# DPH2 (2-(3-amino-3-carboxypropyl)histidine synthase subunit 2) in Homo sapiens [Q9BQC3]

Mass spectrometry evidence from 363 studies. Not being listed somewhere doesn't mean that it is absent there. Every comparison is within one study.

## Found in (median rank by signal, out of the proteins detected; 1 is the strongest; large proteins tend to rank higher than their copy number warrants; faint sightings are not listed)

* SK-MEL-2 cells | rank 1400 of 6600 (1 study)
* JJN-3 cells | rank 1700 of 8400 (1 study)
* pancreatic cancer cells | rank 2000 of 7000 (2 studies, 1700 to 2300)
* Flp-In T-REx 293 cells | rank 2200 of 8300 (1 study)
* NCI-H929 cells | rank 2300 of 8500 (1 study)
* HUVEC-CS cells | rank 2300 of 5900 (1 study)
* HEK293 Flp-In cells | rank 2800 of 8400 (1 study)
* T-REx-293 cells | rank 2600 of 7100 (2 studies, 2200 to 3000)
* LP-1 cells | rank 2800 of 8100 (1 study)
* COR-L24 cells | rank 2900 of 8500 (1 study)
* giant cell tumor of bone cells | rank 2700 of 7000 (1 study)
* SCaBER cells | rank 2400 of 5400 (1 study)
* OCI-AML2 cells | rank 2100 of 4400 (1 study)
* imBMEP-A cells | rank 1900 of 3500 (1 study)
* 1321N1 cells | rank 3400 of 11000 (1 study)
* PSN1 cells | rank 3100 of 8900 (1 study)
* osteosarcoma cells | rank 2800 of 7100 (1 study)
* Flp-In 293 cells | rank 2900 of 7700 (1 study)
* H1299 cells | rank 2900 of 7500 (2 studies, 2400 to 3400)
* A375R cells | rank 2500 of 5600 (1 study)
* SUM159PT cells | rank 2800 of 6800 (2 studies, 1500 to 4000)
* pancreas | rank 2700 of 6200 (1 study)
* H460 cells | rank 2700 of 6500 (1 study)
* GP2d cells | rank 2700 of 6200 (1 study)
* K562 cells | rank 2900 of 6900 (16 studies, middle half 2100 to 3600)
* MD55A3 cells | rank 3000 of 7700 (1 study)
* HMy2.C1R cells | rank 3100 of 7700 (1 study)
* KM12SM cells | rank 2900 of 6700 (1 study)
* MEG-01 cells | rank 3100 of 7400 (1 study)
* U2OS cells | rank 3200 of 7500 (8 studies, middle half 2900 to 3400)
* mammary xenograft tumor (Homo sapiens with Mus musculus) | rank 3400 of 8100 (1 study)
* PANC-1 cells | rank 3300 of 7800 (3 studies, 3300 to 3700)
* RC-K8 cells | rank 3400 of 7800 (1 study)
* VL-17A cells | rank 3100 of 6100 (1 study)
* patient-derived tumoroids | rank 3200 of 6600 (1 study)
* KM12C cells | rank 3200 of 6800 (1 study)
* SW1463 cells | rank 3700 of 8600 (1 study)
* BT-549 cells | rank 3100 of 6100 (2 studies, 2800 to 3300)
* HEK293T cells | rank 3200 of 6300 (28 studies, middle half 2500 to 3500)
* NT2-D1 cells | rank 2800 of 4800 (1 study)
* HEK293 cells | rank 3400 of 7100 (26 studies, middle half 2900 to 3800)
* 293T cells | rank 3500 of 7600 (1 study)
* 293T cells (Homo sapiens with Severe acute respiratory syndrome coronavirus 2) | rank 3500 of 7600 (1 study)
* OECM-1 cells | rank 3300 of 6700 (1 study)
* EBC-1 cells | rank 3400 of 7100 (1 study)
* DAOY cells | rank 3100 of 5900 (2 studies, 2900 to 3300)
* embryoid bodies | rank 4000 of 9500 (1 study)
* PC-3 cells | rank 3600 of 7600 (3 studies, 3100 to 6100)
* MCF-7 cells | rank 3600 of 7700 (8 studies, middle half 3000 to 4900)
* DLD-1 cells | rank 3900 of 8900 (3 studies, 3400 to 4700)
* JeKo-1 cells | rank 3100 of 5500 (1 study)
* TT cells | rank 3700 of 8100 (1 study)
* differentiated neural progenitor cells | rank 3200 of 5900 (1 study)
* A549 cells (Homo sapiens with Human adenovirus C serotype 5) | rank 3100 of 5600 (1 study)
* HMC3 cells | rank 3800 of 8200 (1 study)
* colon cancer cells | rank 3300 of 6100 (1 study)
* jejunal enteroids | rank 3400 of 6700 (1 study)
* A549 cells | rank 3600 of 7300 (14 studies, middle half 3400 to 4300)
* MIA PaCa-2 cells | rank 3400 of 6500 (6 studies, 2900 to 4100)
* HEK293T cells (Homo sapiens with Severe acute respiratory syndrome coronavirus 2) | rank 3100 of 5200 (1 study)
* SW620 cells | rank 3500 of 6800 (3 studies, 3400 to 3900)
* MNT-1 cells | rank 3200 of 5800 (2 studies, 2500 to 4000)
* bladder cancer cell lines | rank 3000 of 4900 (1 study)
* colorectal adenoma | rank 3400 of 6300 (2 studies, 3200 to 3500)
* MOLT-4 cells | rank 3000 of 5000 (1 study)
* LS180 cells | rank 4500 of 11000 (1 study)
* melanoma cells | rank 3700 of 7400 (1 study)
* LS174T cells | rank 3400 of 6000 (1 study)
* RPMI-8226 cells | rank 3400 of 6200 (2 studies, 3400 to 3500)
* lymphoma cell lines | rank 4200 of 9100 (1 study)
* colon organoids | rank 3800 of 7500 (1 study)
* placenta barrier model | rank 3700 of 7000 (1 study)
* NCI-H2030 cells | rank 3300 of 5600 (2 studies, 2700 to 3800)
* pancreatic neuroendocrine neoplasm | rank 3700 of 7000 (1 study)
* MFM223 and MDA-MB-231 cells | rank 3700 of 6900 (1 study)
* HCT116 cells | rank 3600 of 6700 (15 studies, middle half 3200 to 4000)
* A1847 cells | rank 2900 of 4400 (1 study)
* HEK293A cells | rank 2900 of 4400 (1 study)
* OPM-2 cells | rank 4000 of 8100 (1 study)
* HL-60 cells | rank 3400 of 5800 (2 studies, 2800 to 3900)
* A549 cells (Homo sapiens with Simian adenovirus Y25 with Severe acute respiratory syndrome coronavirus 2) | rank 3500 of 6400 (1 study)
* jejunal mucosa | rank 3600 of 6400 (1 study)
* H4 cells | rank 3200 of 5100 (1 study)
* NCI-H1568 cells | rank 3800 of 7200 (1 study)
* MCF10A cells | rank 3800 of 7300 (4 studies, 1600 to 4900)
* trophectoderm-like cells | rank 4200 of 8600 (1 study)
* NCI-H660 cells | rank 4400 of 9500 (1 study)
* bone marrow mesenchymal stem cells | rank 3800 of 7100 (1 study)
* KM12L4a cells | rank 3400 of 5600 (1 study)
* SW480 cells | rank 3900 of 7400 (4 studies, 3400 to 4200)
* SH-SY5Y cells | rank 3900 of 7500 (11 studies, middle half 3500 to 4200)
* MM.1S cells | rank 3800 of 6900 (4 studies, 2500 to 4500)
* SK-N-BE(2) cells (Homo sapiens with Human alphaherpesvirus 3) | rank 3400 of 5600 (1 study)
* Ewing sarcoma cells | rank 3900 of 7300 (1 study)
* colon goblet cells | rank 3800 of 6800 (1 study)
* MelJuSo cells | rank 3800 of 6700 (1 study)
* Ramos cells | rank 3800 of 6700 (2 studies, 3600 to 3900)
* Huh7 cells (Homo sapiens with Severe acute respiratory syndrome coronavirus 2) | rank 4000 of 7600 (1 study)
* A375 cells | rank 3700 of 6500 (8 studies, middle half 3600 to 4000)
* SK-MEL-147 cells | rank 4100 of 8000 (1 study)
* OVCAR-8 cells | rank 3700 of 6300 (2 studies, 3600 to 3800)
* AML cells | rank 3600 of 6200 (2 studies, 3600 to 3700)
* UT-7 cells | rank 3600 of 5900 (1 study)
* induced pluripotent stem cells | rank 4200 of 7800 (11 studies, middle half 3100 to 4500)
* Huh7 cells | rank 4300 of 8200 (5 studies, 4000 to 5000)
* tumor | rank 3700 of 6200 (1 study)
* KBM-7 cells | rank 4100 of 7500 (1 study)
* OVSAHO cells | rank 3300 of 5000 (1 study)
* transplanted colon organoids | rank 3300 of 4700 (1 study)
* iPSC-derived cardiomyocytes | rank 4400 of 8600 (2 studies, 3200 to 5600)
* 22Rv1 cells | rank 4000 of 7000 (2 studies)
* U-937 cells | rank 3800 of 6400 (3 studies, 3700 to 4800)
* T47D cells | rank 3400 of 5200 (2 studies, 3200 to 3700)
* MV4-11 cells | rank 4400 of 8400 (2 studies, 4200 to 4600)
* MDA-MB-231 cells | rank 3900 of 6400 (12 studies, middle half 3700 to 4200)
* SK-MEL-28 cells | rank 5000 of 11000 (1 study)
* Mast97 cells | rank 4500 of 8700 (1 study)
* U1 cells (Homo sapiens with Human immunodeficiency virus 1) | rank 3900 of 6400 (1 study)
* KYSE-270 cells | rank 4500 of 8300 (1 study)
* NALM-6 cells | rank 4400 of 8100 (1 study)
* iPSC-derived neurons | rank 4500 of 8200 (2 studies, 3700 to 5200)
* lentoid bodies | rank 4600 of 8700 (1 study)
* OCI-AML3 cells | rank 3800 of 6000 (1 study)
* HT-1080 cells | rank 4000 of 6600 (4 studies, 2800 to 4800)
* prostate cancer cells | rank 4900 of 9600 (1 study)
* HFFF2 cells (Homo sapiens with Human betaherpesvirus 5) | rank 4100 of 6800 (1 study)
* VCaP cells | rank 4200 of 7100 (1 study)
* Hs 578T cells | rank 3700 of 5500 (1 study)
* cancer cell lines | rank 4200 of 6900 (2 studies, 3900 to 4400)
* NCI-H292 cells | rank 3900 of 6000 (1 study)
* LNCaP cells | rank 4400 of 7700 (2 studies, 4400 to 4500)
* HepG2 cells | rank 4400 of 7700 (11 studies, middle half 2700 to 4700)
* A549-ACE2 cells (Homo sapiens with Severe acute respiratory syndrome coronavirus 2) | rank 4000 of 6300 (1 study)
* MDA-MB-468 cells | rank 4600 of 8200 (2 studies, 3100 to 6000)
* colorectal cancer organoids | rank 4000 of 6300 (2 studies, 3900 to 4100)
* K029A cells | rank 4100 of 6600 (1 study)
* THP-1 cells | rank 4100 of 6400 (3 studies, 3600 to 4500)
* QBI-293 cells | rank 4300 of 7000 (1 study)
* Merkel cell carcinoma xenograft tumor (Homo sapiens with Mus musculus) | rank 5300 of 11000 (1 study)
* SKM-1 cells | rank 4000 of 6000 (1 study)
* SK-N-BE(2) cells | rank 4200 of 6600 (2 studies, 3500 to 4800)
* HAP1 cells | rank 4300 of 7100 (8 studies, middle half 3600 to 4800)
* osteoblasts | rank 4300 of 7100 (1 study)
* mesenchymal stem cells | rank 4500 of 7500 (1 study)
* TEX cells | rank 4200 of 6800 (1 study)
* SK-BR-3 cells | rank 3900 of 5700 (2 studies, 3800 to 3900)
* THP-1 macrophages | rank 4400 of 7100 (1 study)
* luminal progenitor cells | rank 4000 of 5800 (1 study)
* EGI-1 cells | rank 4000 of 5800 (1 study)
* BLM cells | rank 4600 of 7700 (1 study)
* EA.hy926 cells | rank 4600 of 7900 (2 studies, 4600 to 4700)
* HFFF-TERT fibroblasts (Homo sapiens with Human betaherpesvirus 5) | rank 4600 of 7800 (1 study)
* Jurkat cells | rank 4600 of 7600 (6 studies, 3000 to 5200)
* MEL202 R625G-DEG cells | rank 4700 of 7900 (1 study)
* breast tumor | rank 4300 of 6700 (1 study)
* A549-ACE2 cells | rank 4200 of 6300 (1 study)
* cultured cancer cells | rank 4900 of 8300 (1 study)
* RS4;11 cells | rank 4100 of 5800 (1 study)
* fibroblasts | rank 4600 of 7300 (1 study)
* LPS141 cells | rank 4400 of 6600 (1 study)
* fibroblasts (Homo sapiens with Murine respirovirus) | rank 4600 of 7300 (1 study)
* U-87 MG cells | rank 4800 of 7900 (2 studies, 4700 to 4900)
* glioblastoma cells | rank 5000 of 8700 (2 studies, 4500 to 5600)
* BE(2)-C cells | rank 4600 of 7400 (1 study)
* RCC4 cells | rank 4400 of 6300 (1 study)
* NB1 cells | rank 5000 of 8300 (2 studies, 4300 to 5700)
* RKO cells | rank 4700 of 7300 (3 studies, 1400 to 4900)
* choroid plexus organoids | rank 4400 of 6300 (1 study)
* THP-1 macrophages (Homo sapiens with Vaccinia virus) | rank 4700 of 7200 (1 study)
* embryonic stem cells | rank 5300 of 9000 (3 studies, 3100 to 5500)
* A2780 cells | rank 4800 of 7600 (2 studies, 4800 to 4900)
* fibroblasts (Homo sapiens with human cytomegalovirus) | rank 4500 of 6600 (1 study)
* HT-29 cells | rank 5300 of 9100 (3 studies, 4200 to 5700)
* H441 cells | rank 4900 of 7600 (1 study)
* skin organoid epidermis | rank 4700 of 7100 (1 study)
* umbilical vein endothelial cells | rank 4600 of 6700 (1 study)
* T-ALL cells | rank 4800 of 7500 (1 study)
* BT-20 cells | rank 5000 of 8100 (1 study)
* LNCaP AI cells | rank 4600 of 6700 (1 study)
* GSC456 glioblastoma stem cells | rank 4700 of 7000 (1 study)
* NCI-H1975 cells | rank 5000 of 7900 (1 study)
* CD34+ hematopoietic stem/progenitor cells | rank 4700 of 7000 (1 study)
* Caco-2 cells | rank 4900 of 7400 (1 study)
* medulloblastoma | rank 5000 of 7700 (2 studies, 4400 to 5600)
* LM2 cells | rank 4900 of 7400 (1 study)
* Caco-2 cells (Homo sapiens with Severe acute respiratory syndrome coronavirus 2) | rank 4900 of 7400 (1 study)
* hESC-derived organoids | rank 4900 of 7200 (1 study)
* cerebral organoids | rank 5100 of 7700 (2 studies)
* OCI-Ly1 cells | rank 5200 of 7900 (1 study)
* kidney tubular epithelial cells | rank 5600 of 9200 (1 study)
* ovarian tumor | rank 5000 of 7300 (1 study)
* gastric cancer cell lines | rank 5100 of 7500 (1 study)
* A549 cells (Homo sapiens with Influenza A virus) | rank 5500 of 8800 (2 studies, 5100 to 5900)
* GAMG cells | rank 5000 of 7400 (1 study)
* HaCaT cells | rank 5600 of 9000 (2 studies, 5000 to 6200)
* KCNR cells | rank 5600 of 8700 (1 study)
* SNU-C5 cells (Homo sapiens with Escherichia coli) | rank 5800 of 9100 (1 study)
* prefrontal cortex | rank 5600 of 8500 (1 study)
* foreskin fibroblasts | rank 5800 of 9000 (1 study)
* SNU-C5 cells | rank 5400 of 8000 (1 study)
* lung | rank 6100 of 9800 (2 studies, 5000 to 7200)
* A431 cells | rank 5500 of 7900 (1 study)
* medulloblastoma tumor | rank 5700 of 8300 (1 study)
* mobilized peripheral blood CD34+ cells | rank 5700 of 8300 (1 study)
* colorectal tumor | rank 6400 of 10000 (1 study)
* D283 Med cells | rank 6500 of 9600 (1 study)

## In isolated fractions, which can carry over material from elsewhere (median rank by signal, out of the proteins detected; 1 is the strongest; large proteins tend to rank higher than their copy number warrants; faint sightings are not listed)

* 16HBE14o- cells, microvesicles | rank 840 of 3800 (1 study)

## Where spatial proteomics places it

* cytosol | U2OS cells, HEK293 cells, SGBS preadipocytes, A549 cells

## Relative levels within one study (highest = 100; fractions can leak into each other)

* haematopoietic and lymphoid cancer cell lines 100, stomach cancer cell lines 58, esophagus cancer cell lines 58, bone cancer cell lines 58, down to biliary tract cancer cell lines 29
* embryonic stem cells 100, embryoid bodies 62, foreskin fibroblasts 50
* COR-L24 cells 100, TT cells 66, KYSE-270 cells 38, SU.86.86 cells 2
* HuH-1 cells 100, HuH-6 cells 59, HLE cells 48, PH5CH hepatocytes 41, down to SNU-182 cells 22
* HuH-1 cells 100, Huh-6 cells 59, PH5CH-LTm cells 51, HLE cells 48, down to SNU-182 cells 22
* K562 cells 100, MOLM-16 cells 87, NOMO-1 cells 38

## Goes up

* human ASC/TERT1 adipose-derived mesenchymal stem cells carrying an empty vector; osteogenic induction for 14 days vs growth medium (day 0), mock control cells: quantified only in mock day 14 (n=3)
* primary B cells isolated from human peripheral blood and cultured; EBV infection (2 days) vs uninfected: 1.8-fold (n=3)
* primary B cells isolated from human peripheral blood and cultured; EBV infection (4 days) vs uninfected: 1.3-fold (n=3)
* surgically resected breast tissue from patients with triple-negative breast cancer; triple-negative breast tumor vs matched adjacent non-tumor tissue: 1.5-fold (n=9)
* human Calu-3 lung adenocarcinoma cells; alpha variant SARS-CoV-2 (7 days) vs not infected: 1.4-fold (n=3)
* human induced pluripotent stem cells 201B7 vs human dermal fibroblasts HDF1388 in culture; iPSC 201B7 vs parental dermal fibroblasts: 3.1-fold (n=3)
* human induced pluripotent stem cells differentiated into keratinocytes in culture; passage 0 vs day 17 of differentiation: 1.8-fold (n=5)
* human K029A melanoma cells; chronic BRAF-inhibitor resistant vs parental, both DMSO-treated: 1.7-fold (n=3)
* IL-2 expanded human MAIT cells isolated from blood and cultured; stimulation (anti-CD3/CD28, IL-12, IL-18, 18 h) vs IL-2 only: 2.1-fold (n=4)
* human MDA-MB-231 breast cancer cells; BMH-21 (18 h) vs untreated: 1.6-fold (n=5)
* human OV231 ovarian cancer cells; wheldone (1 µM, 24 h) vs DMSO: 2.7-fold (n=3)
* human induced pluripotent stem cell-derived retinal pigment epithelium monolayers; 12 h after enzymatic dissociation vs undissociated monolayer: 1.5-fold (n=3)
* human induced pluripotent stem cell-derived retinal pigment epithelium monolayers; 48 h after enzymatic dissociation vs undissociated monolayer: 1.3-fold (n=3)
* in vitro differentiated human SGBS adipocytes; rosiglitazone vs DMSO (8 days): 1.9-fold (n=3)
* in vitro differentiated human SGBS adipocytes; 10 µM TBBPS vs DMSO (8 days): 1.6-fold (n=4)
* in vitro differentiated human SGBS adipocytes; 10 µM TCBPS vs DMSO (8 days): 1.8-fold (n=4)

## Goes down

* human A1847 ovarian cancer cells; dBET6-resistant vs parental: 2.8-fold (n=4)
* human A375 melanoma cells; riboflavin-deficient vs 1 µM riboflavin medium, 96 h: 1.6-fold (n=5)
* human A375 melanoma cells; riboflavin-deficient vs 1 µM riboflavin medium, 144 h: 2.1-fold (n=5)
* primary human brain microvascular endothelial cells expanded in culture; 100 µM paraquat (24 h) vs untreated: 7-fold (n=3)
* 10-week cortical organoids differentiated from human induced pluripotent stem cells vs human induced pluripotent stem cells (UCLiOO017-A-1 line); cortical organoids (IDMA medium) vs undifferentiated iPSCs: quantified only in iPSC (n=3)
* cultured human cells; covalent PIN1 inhibitor CL71 vs DMSO: 1.4-fold (n=2)
* embryoid bodies differentiated from human hi12 iPSCs vs human hi12 induced pluripotent stem cells; embryoid bodies vs iPSCs: 1.8-fold (n=3)
* embryoid bodies differentiated from human H9 embryonic stem cells vs human H9 embryonic stem cells; embryoid body differentiation vs undifferentiated stem cells: 1.4-fold (n=3)
* embryoid bodies differentiated from human HS980 embryonic stem cells vs human HS980 embryonic stem cells; embryoid body differentiation vs undifferentiated stem cells: 1.6-fold (n=3)
* human GSC456 glioblastoma stem cells; YRDC knockdown vs control knockdown, both in high threonine medium: 1.4-fold (n=4)
* human HCC827 lung adenocarcinoma cells; gefitinib-resistant HCC827/GR vs parental HCC827: 2.4-fold (n=3)
* human HEK293 cells; COX6B1 knockout vs wild type: 1.5-fold (n=3)
* human HEK293T cells; chronic heat stress 39 °C for 4 days vs 37 °C, wild type: 3.4-fold (n=3)
* human HEK293T cells; chronic heat stress 39 °C for 1 day vs 37 °C, Hsp90α knockout: 1.6-fold (n=3)
* human HEK293T cells; chronic heat stress 39 °C for 4 days vs 37 °C, Hsp90α knockout: 4.2-fold (n=3)
* human HEK293T cells; chronic heat stress 39 °C for 4 days vs 37 °C, Hsp90β knockout: 3.3-fold (n=3)
* human HT-1080 cells; PSTK knockout vs wild type: 1.8-fold (n=5)
* human HT-1080 cells; PSTK knockout vs wild type, both treated with BSO: 1.5-fold (n=5)
* human imBMEP-A immortalized bone marrow erythroid progenitor cells; day 7 vs day 0 of differentiation: 36-fold (n=8)
* induced hepatocytes differentiated from human iPSCs in culture vs human induced pluripotent stem cells; induced hepatocytes vs iPSCs, both control: quantified only in iPSC control (n=5)
* human hiPSC-derived Ngn2-induced neurons vs human hiPSCs; Ngn2-induced neurons (18 days) vs hiPSCs: 4.2-fold (n=2)
* H9 human embryonic stem cells differentiating into induced neurons by NGN2 induction; day 2 vs day 0 of neuronal differentiation: 1.6-fold (n=2)
* H9 human embryonic stem cells differentiating into induced neurons by NGN2 induction; day 4 vs day 0 of neuronal differentiation: 1.5-fold (n=2)
* H9 human embryonic stem cells differentiating into induced neurons by NGN2 induction; day 6 vs day 0 of neuronal differentiation: 1.8-fold (n=2)
* H9 human embryonic stem cells differentiating into induced neurons by NGN2 induction; day 8 vs day 0 of neuronal differentiation: 1.8-fold (n=2); this study has 2 more such comparisons
* human iPSC-derived cells carrying doxycycline-inducible NGN2, cultured feeder-free; day 7 of neuronal induction vs undifferentiated iPSCs: 1.6-fold (n=3)
* human induced pluripotent stem cells differentiated into keratinocytes in culture; day 17 of differentiation vs day 0: 2.6-fold (n=5)
* human KOLF2.1J iPSCs differentiated into neurons in culture; day 3 of neuronal differentiation vs undifferentiated iPSCs: 1.9-fold (n=5)
* human KOLF2.1J iPSCs differentiated into neurons in culture; day 7 of neuronal differentiation vs undifferentiated iPSCs: 6.2-fold (n=5)
* human KOLF2.1J iPSCs differentiated into neurons in culture; day 10 of neuronal differentiation vs undifferentiated iPSCs: 4.5-fold (n=5)
* human KOLF2.1J iPSCs differentiated into neurons in culture; day 14 of neuronal differentiation vs undifferentiated iPSCs: 3.9-fold (n=5); this study has 2 more such comparisons
* human Ff-I01 iPSCs differentiated into hepatocyte-like cells in 2D culture; day 4 of differentiation vs day 0 iPSCs: 2.1-fold (n=2)
* human Ff-I01 iPSCs differentiated into hepatocyte-like cells in 2D culture; day 7 of differentiation vs day 0 iPSCs: 2.7-fold (n=3)
* human Ff-I01 iPSCs differentiated into hepatocyte-like cells in 2D culture; day 9 of differentiation vs day 0 iPSCs: 2.6-fold (n=3)
* human Ff-I01 iPSCs differentiated into hepatocyte-like cells in 2D culture; day 11 of differentiation vs day 0 iPSCs: 3.1-fold (n=3); this study has 3 more such comparisons
* human jejunal enteroids derived from adult stem cells; apical-out suspension culture vs Matrigel culture, both in differentiation medium for 6 days: 2-fold (n=4)
* human LUHMES cells differentiated towards neurons in culture; day 15 of differentiation vs day 0, wild type: 3.4-fold (n=3)
* human MCF7 breast cancer cells; STARD7 shRNA knockdown vs control shRNA: 1.8-fold (n=3)
* human MDA-MB-231 breast cancer cells; palbociclib (7 days) vs DMSO, in serum-containing medium: 1.3-fold (n=2)
* human PaTu-8902 pancreatic cancer cells; 500 nM brequinar (7 days) vs DMSO: 1.4-fold (n=3)
* human PaTu-8988T pancreatic cancer cells; 5 uM brequinar (24 h) vs DMSO: 1.3-fold (n=3)
* human ReNcell neural stem cells differentiated into neurons; day 3 vs day 0 of neuronal induction, 2D culture: 1.9-fold (n=2)
* human ReNcell neural stem cells differentiated into neurons; day 8 vs day 0 of neuronal induction, 2D culture: 2.8-fold (n=2)
* human ReNcell neural stem cells differentiated into neurons; day 18 vs day 0 of neuronal induction, 2D culture: 1.8-fold (n=2)
* human ReNcell neural stem cells differentiated into neurons; day 3 vs day 0 of neuronal induction, 3D culture: 1.6-fold (n=2); this study has 2 more such comparisons
* human SEM B-cell acute lymphoblastic leukemia cells carrying an auxin-inducible degron on CTCF; CTCF degradation by IAA (48 h) vs untreated: 1.5-fold (n=3)
* human SH-SY5Y neuroblastoma cells; differentiated vs undifferentiated, wild type: 1.7-fold (n=3)
* human SH-SY5Y neuroblastoma cells; FT671 vs DMSO, undifferentiated: 1.8-fold (n=3)
* human SH-SY5Y neuroblastoma cells; retinoic acid in 10% FBS for 6 days vs undifferentiated: 1.7-fold (n=3)
* human SH-SY5Y neuroblastoma cells; retinoic acid then retinoic acid plus TPA in 10% FBS for 6 days vs undifferentiated: 2.1-fold (n=3)
* human SKOV3-IP1 ovarian cancer cells; 500 nM decitabine vs untreated: 3.1-fold (n=3)
* patient-derived SU-DIPGXIII diffuse midline glioma cells; FB23-2 (8 µM, 24 h) vs DMSO: quantified only in DMSO control (n=3)
* PMA-differentiated human THP-1 macrophages; MVA infection (12 h) vs mock-infected (12 h): 1.3-fold (n=2)
* human naive pluripotent stem cells differentiated in 2D culture toward trophectoderm; 2% DMSO vs N2B27 medium without DMSO: 1.7-fold
* human U1 promonocytic cells latently infected with HIV-1; prostratin vs untreated: 1.3-fold (n=3)

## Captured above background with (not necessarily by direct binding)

* streptavidin pull-downs from human HEK293 cells; BirA*Flag-tLT330 pull-down vs BirA*Flag alone: 4.9-fold (n=3)
* anti-FLAG pull-downs from human HEK293T cells; FLAG-USP19 pull-down vs FLAG-MXRA8 pull-down: 2.8-fold (n=4)
* anti-FLAG pull-downs from human HEK293T cells; NUDT5-3xFlag pull-down vs untagged control pull-down: 2.1-fold (n=3, technical repeats)
* streptavidin pull-downs of APEX-biotinylated proteins from tetracycline-induced human U2OS cells under sodium arsenate stress; G3BP1-APEX vs NES-APEX pull-down, both with DMSO and arsenate stress: 3.4-fold (n=3)

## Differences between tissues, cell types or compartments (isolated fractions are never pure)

* Homo sapiens CD4+ T cells; nucleus vs cytosol, resting cells: 5.2-fold lower (n=3)
* Homo sapiens CD4+ T cells; membrane/organelle fraction vs cytosol, resting cells: 3.2-fold lower (n=3)
* Homo sapiens; foreskin fibroblasts vs HS980 embryonic stem cells: 2-fold lower (n=3)
* Homo sapiens HEK293F cells; nuclear fraction vs cytoplasmic fraction: quantified only in cytoplasm input (n=4)

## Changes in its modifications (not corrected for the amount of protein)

* S225 phosphorylation (Q9BQC3): human DLD-1 cells; 10% serum (10 min) vs untreated: 4.3-fold higher (n=4)
* S488 phosphorylation (Q9BQC3): human MCF7 breast cancer cells; long-term oestrogen deprivation (LTED) vs estradiol-supplemented wild type: 3.8-fold lower (n=3)
* S488 phosphorylation (Q9BQC3): human RPE1 epithelial cells; DYRK1B-SFB overexpression (doxycycline, 36 h) vs DYRK1B control line: 1.4-fold higher (n=2)
* S488 phosphorylation (Q9BQC3): human U251 glioblastoma cells; 10 µM L41 (72 h) vs untreated: 1.6-fold lower (n=4)
* T435 phosphorylation (Q9BQC3): human DLD-1 cells; 10% serum (10 min) vs untreated: 2.5-fold higher (n=4)